Protein lsd90 (lsd90) in Schizosaccharomyces pombe

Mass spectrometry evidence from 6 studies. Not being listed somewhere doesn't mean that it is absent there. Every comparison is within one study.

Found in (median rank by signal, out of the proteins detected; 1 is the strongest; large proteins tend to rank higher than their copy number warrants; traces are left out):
  cultured cells  no. 880 of 2400 (3 studies, 660 to 1200)

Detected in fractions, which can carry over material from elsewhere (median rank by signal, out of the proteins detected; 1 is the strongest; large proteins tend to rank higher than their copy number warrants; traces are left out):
  cultured cells, culture medium  no. 190 of 2800 (1 study)

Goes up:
  thiamine (3 h, slp1 repression) vs no thiamine (3 h) — fission yeast p41-nmt1:slp1 cells grown in EMM — 2.3x (n=4)
  thiamine (4 h, slp1 repression) vs 0 h — fission yeast p41-nmt1:slp1 cells grown in EMM — 3.2x (n=4)
  thiamine (5 h, slp1 repression) vs 0 h — fission yeast p41-nmt1:slp1 cells grown in EMM — 3.6x (n=4)
  thiamine (6 h, slp1 repression) vs 0 h — fission yeast p41-nmt1:slp1 cells grown in EMM — 4.2x (n=4)
  phosphate-free medium for 4 h vs before starvation — Schizosaccharomyces pombe whole-cell lysates — 4.4x
  phosphate-free medium for 8 h vs before starvation — Schizosaccharomyces pombe whole-cell lysates — 11x
  phosphate-free medium for 12 h vs before starvation — Schizosaccharomyces pombe whole-cell lysates — 12x
  phosphate-free medium for 24 h vs before starvation — Schizosaccharomyces pombe whole-cell lysates — 9.6x
  phosphate starvation for 12 h vs phosphate-replete medium — culture medium of Schizosaccharomyces pombe cells grown in defined synthetic medium for 12 h — 1.6x (n=3)

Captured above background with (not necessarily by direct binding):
  Epe1-GFP pull-down vs untagged control — anti-GFP pull-downs from Schizosaccharomyces pombe cells — 37x (n=3)